TG 20:5_40:5

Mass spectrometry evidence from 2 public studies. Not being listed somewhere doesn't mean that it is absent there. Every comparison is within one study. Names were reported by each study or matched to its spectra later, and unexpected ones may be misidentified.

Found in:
- liver (Mus musculus)  1 study
- liver tumor (Mus musculus)  1 study

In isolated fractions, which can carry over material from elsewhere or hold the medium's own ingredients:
- SH-SY5Y cells, endolysosomes (Homo sapiens)  1 study

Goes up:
- high fat diet vs control diet, both PBS injected — liver of adult male C57BL/6N mice — 8.4-fold (n=4)
- tumor vs adjacent liver, high fat diet with diethylnitrosamine — hepatocellular carcinoma tumor tissue of adult male C57BL/6N mice vs liver of adult male C57BL/6N mice — 3.2-fold (n=4)